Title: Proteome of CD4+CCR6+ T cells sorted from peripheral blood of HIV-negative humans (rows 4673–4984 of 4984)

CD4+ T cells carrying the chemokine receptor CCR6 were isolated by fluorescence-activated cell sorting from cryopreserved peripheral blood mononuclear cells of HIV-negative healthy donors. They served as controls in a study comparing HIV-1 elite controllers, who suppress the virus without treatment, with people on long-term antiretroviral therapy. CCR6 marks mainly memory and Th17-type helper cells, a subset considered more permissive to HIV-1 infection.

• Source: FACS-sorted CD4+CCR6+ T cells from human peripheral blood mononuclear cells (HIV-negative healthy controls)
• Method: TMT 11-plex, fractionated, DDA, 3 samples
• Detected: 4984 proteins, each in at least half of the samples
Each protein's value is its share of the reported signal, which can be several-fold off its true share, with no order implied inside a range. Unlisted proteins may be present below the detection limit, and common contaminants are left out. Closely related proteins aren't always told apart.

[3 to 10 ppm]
• APPL2 [Q8NEU8]
• ATG2B [Q96BY7]
• BCL7B [Q9BQE9]
• BLOC1S4 [Q9NUP1]
• BST2 [Q10589]
• C8orf82 [Q6P1X6]
• CABIN1 [Q9Y6J0]
• CCDC71 [Q8IV32]
• CD14 [P08571]
• CDK17 [Q00537]
• CENPB [P07199]
• CIZ1 [Q9ULV3]
• CKM [P06732]
• CLIP2 [Q9UDT6]
• COG4 [Q9H9E3]
• COL23A1 [Q86Y22]
• DDX10 [Q13206]
• DHCR7 [Q9UBM7]
• DNAJB6 [O75190]
• DYNLT1 [P63172]
• EARS2 [Q5JPH6]
• EGFR [P00533]
• EIF4ENIF1 [Q9NRA8]
• ELF2 [Q15723]
• ERGIC2 [Q96RQ1]
• ERI3 [O43414]
• EXOC6 [Q8TAG9]
• FASTKD5 [Q7L8L6]
• FBXO2 [Q9UK22]
• FDX2 [Q6P4F2]
• FHL3 [Q13643]
• FOXO1 [Q12778]
• FRMD8 [Q9BZ67]
• FYCO1 [Q9BQS8]
• GALNS [P34059]
• GFOD2 [Q3B7J2]
• GIMAP2 [Q9UG22]
• HABP4 [Q5JVS0]
• HGFAC [Q04756]
• HMCN2 [Q8NDA2]
• HMG20A [Q9NP66]
• HP [P00738]
• IMPACT [Q9P2X3]
• KCMF1 [Q9P0J7]
• KIAA1191 [Q96A73]
• KIF3A [Q9Y496]
• KLF13 [Q9Y2Y9]
• KLHL36 [Q8N4N3]
• LAGE3 [Q14657]
• LAX1 [Q8IWV1]
• LGALS9 [O00182]
• LTV1 [Q96GA3]
• LUZP1 [Q86V48]
• LY6G6F [Q5SQ64]
• LYSMD3 [Q7Z3D4]
• MARK3 [P27448]
• MAU2 [Q9Y6X3]
• MEAK7 [Q6P9B6]
• MED4 [Q9NPJ6]
• MITD1 [Q8WV92]
• MMGT1 [Q8N4V1]
• MRPS24 [Q96EL2]
• MRPS30 [Q9NP92]
• MSL1 [Q68DK7]
• MSTN [O14793]
• NOTCH1 [P46531]
• PAH [P00439]
• PGGHG [Q32M88]
• PI4KB [Q9UBF8]
• PKHD1L1 [Q86WI1]
• PNISR [Q8TF01]
• PPL [O60437]
• PRKAR1B [P31321]
• PRKG1 [Q13976]
• PRORP [O15091]
• PTPRF [P10586]
• PYGO2 [Q9BRQ0]
• RARS2 [Q5T160]
• RASSF1 [Q9NS23]
• RNF170 [Q96K19]
• RPRD1A [Q96P16]
• SEMA7A [O75326]
• SERPINA2 [P20848]
• SETD2 [Q9BYW2]
• SIRT1 [Q96EB6]
• SLC25A13 [Q9UJS0]
• SMAP1 [Q8IYB5]
• SNRK [Q9NRH2]
• SNX30 [Q5VWJ9]
• SNX4 [O95219]
• SPEN [Q96T58]
• STRADA [Q7RTN6]
• SYNJ2BP [P57105]
• SYTL2 [Q9HCH5]
• TAF9 [Q16594]
• TBC1D32 [Q96NH3]
• TEP1 [Q99973]
• TGOLN2 [O43493]
• TLE5 [Q08117]
• TNIP2 [Q8NFZ5]
• TOR1B [O14657]
• TRMT2A [Q8IZ69]
• TRMT61A [Q96FX7]
• UAP1L1 [Q3KQV9]
• UNG [P13051]
• UXS1 [Q8NBZ7]
• VPS72 [Q15906]
• WDR55 [Q9H6Y2]
• XPO6 [Q96QU8]
• YIPF3 [Q9GZM5]
• ZBTB7A [O95365]
• ZC3H6 [P61129]
• ZFP36L2 [P47974]
• ZNF524 [Q96C55]
• ZNF526 [Q8TF50]
• ZNF652 [Q9Y2D9]

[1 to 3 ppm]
• ABCB10 [Q9NRK6]
• ADAM8 [P78325]
• ADPRH [P54922]
• AFF4 [Q9UHB7]
• AKR1D1 [P51857]
• ALDH4A1 [P30038]
• ANAPC1 [Q9H1A4]
• ANAPC16 [Q96DE5]
• ANKRD27 [Q96NW4]
• APOBEC3F [Q8IUX4]
• ATF1 [P18846]
• BRD9 [Q9H8M2]
• BRMS1L [Q5PSV4]
• C17orf75 [Q9HAS0]
• C2CD2L [O14523]
• CDK11A [Q9UQ88]
• CDK7 [P50613]
• CEP170 [Q5SW79]
• CEP290 [O15078]
• COIL [P38432]
• CRIPT [Q9P021]
• CRMP1 [Q14194]
• CWC25 [Q9NXE8]
• CYTH2 [Q99418]
• D2HGDH [Q8N465]
• DENND1B [Q6P3S1]
• DEPDC5 [O75140]
• DHX57 [Q6P158]
• DLG1 [Q12959]
• DNAJC21 [Q5F1R6]
• DNAJC30 [Q96LL9]
• DNM1 [Q05193]
• DST [Q03001]
• DUSP22 [Q9NRW4]
• EFEMP2 [O95967]
• EHBP1L1 [Q8N3D4]
• EMC4 [Q5J8M3]
• F8 [P00451]
• FAM20C [Q8IXL6]
• FAM210A [Q96ND0]
• FAM76A [Q8TAV0]
• FAM98C [Q17RN3]
• FBXW11 [Q9UKB1]
• FOXK2 [Q01167]
• GALE [Q14376]
• GCFC2 [P16383]
• GIPC1 [O14908]
• GLUL [P15104]
• GMEB2 [Q9UKD1]
• GUF1 [Q8N442]
• GXYLT1 [Q4G148]
• HCCS [P53701]
• HEATR3 [Q7Z4Q2]
• HELZ2 [Q9BYK8]
• HK3 [P52790]
• IFIH1 [Q9BYX4]
• IFRD1 [O00458]
• IGFBP7 [Q16270]
• ING1 [Q9UK53]
• INO80 [Q9ULG1]
• IPO11 [Q9UI26]
• IRAG2 [Q12912]
• IRF2BP1 [Q8IU81]
• KBTBD11 [O94819]
• KCNA3 [P22001]
• KDM6A [O15550]
• KHNYN [O15037]
• KIAA1143 [Q96AT1]
• KIF5C [O60282]
• KLC2 [Q9H0B6]
• KLF16 [Q9BXK1]
• KLF3 [P57682]
• KLHDC4 [Q8TBB5]
• KPNA6 [O60684]
• KRIT1 [O00522]
• LGALS9C [Q6DKI2]
• LRATD2 [Q96KN1]
• LRRC41 [Q15345]
• MBNL2 [Q5VZF2]
• MCAT [Q8IVS2]
• MCUB [Q9NWR8]
• MED13 [Q9UHV7]
• MED23 [Q9ULK4]
• MEF2D [Q14814]
• MFN1 [Q8IWA4]
• MICU2 [Q8IYU8]
• MLF2 [Q15773]
• MPLKIP [Q8TAP9]
• MPP1 [Q00013]
• MRGBP [Q9NV56]
• MRPL52 [Q86TS9]
• MTO1 [Q9Y2Z2]
• MVK [Q03426]
• NCKIPSD [Q9NZQ3]
• NFX1 [Q12986]
• NFXL1 [Q6ZNB6]
• NLRP1 [Q9C000]
• NOM1 [Q5C9Z4]
• NPM3 [O75607]
• NRGN [Q92686]
• NSMCE2 [Q96MF7]
• NSMCE4A [Q9NXX6]
• NUFIP2 [Q7Z417]
• OTUD6B [Q8N6M0]
• P2RY8 [Q86VZ1]
• PEX16 [Q9Y5Y5]
• PF4V1 [P10720]
• PGS1 [Q32NB8]
• PHF14 [O94880]
• PHF23 [Q9BUL5]
• PINX1 [Q96BK5]
• PKP1 [Q13835]
• PLS1 [Q14651]
• PLSCR3 [Q9NRY6]
• PMM1 [Q92871]
• POC5 [Q8NA72]
• POLG [P54098]
• PSME4 [Q14997]
• PYURF [Q96I23]
• RAB32 [Q13637]
• RAD54L2 [Q9Y4B4]
• RAP2C [Q9Y3L5]
• RASGRP1 [O95267]
• RBP1 [P09455]
• REEP4 [Q9H6H4]
• RETSAT [Q6NUM9]
• RGCC [Q9H4X1]
• RIF1 [Q5UIP0]
• RNF25 [Q96BH1]
• RPP40 [O75818]
• RPS6KB2 [Q9UBS0]
• RRP36 [Q96EU6]
• SAMD1 [Q6SPF0]
• SERPIND1 [P05546]
• SGF29 [Q96ES7]
• SIKE1 [Q9BRV8]
• SLBP [Q14493]
• SLC25A10 [Q9UBX3]
• SLC25A42 [Q86VD7]
• SMG9 [Q9H0W8]
• SNUPN [O95149]
• SPRYD3 [Q8NCJ5]
• SRGAP2 [O75044]
• SRPK1 [Q96SB4]
• STN1 [Q9H668]
• STX12 [Q86Y82]
• STYX [Q8WUJ0]
• SYNJ2 [O15056]
• TAGLN3 [Q9UI15]
• TARBP2 [Q15633]
• TBC1D4 [O60343]
• TBCK [Q8TEA7]
• TJP2 [Q9UDY2]
• TMEM68 [Q96MH6]
• TNNC2 [P02585]
• TRAF2 [Q12933]
• TRAPPC14 [Q8WVR3]
• TRAV19 [A0A0A6YYK7]
• TRBV19 [A0A075B6N1]
• TSC2 [P49815]
• TSC22D1 [Q15714]
• TSPYL1 [Q9H0U9]
• TUT4 [Q5TAX3]
• TYW1 [Q9NV66]
• UAP1 [Q16222]
• USF2 [Q15853]
• USP22 [Q9UPT9]
• USP25 [Q9UHP3]
• VAMP3 [Q15836]
• VCF1 [Q969W3]
• VTI1A [Q96AJ9]
• WDR6 [Q9NNW5]
• WRAP53 [Q9BUR4]
• XIAP [P98170]
• YEATS4 [O95619]
• YJU2 [Q9BW85]
• ZC3H12A [Q5D1E8]
• ZCRB1 [Q8TBF4]
• ZFYVE19 [Q96K21]
• ZKSCAN8 [Q15776]
• ZMYM2 [Q9UBW7]
• ZNF131 [P52739]
• ZNF143 [P52747]
• ZNF260 [Q3ZCT1]

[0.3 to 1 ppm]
• AFDN [P55196]
• CTDSPL [O15194]
• DNAJC14 [Q6Y2X3]
• IL18R1 [Q13478]
• KDM2B [Q8NHM5]
• LAMA3 [Q16787]
• LIN9 [Q5TKA1]
• POTEI [P0CG38]
• S100B [P04271]
• SMAD3 [P84022]
• ST3GAL1 [Q11201]
• TUBGCP6 [Q96RT7]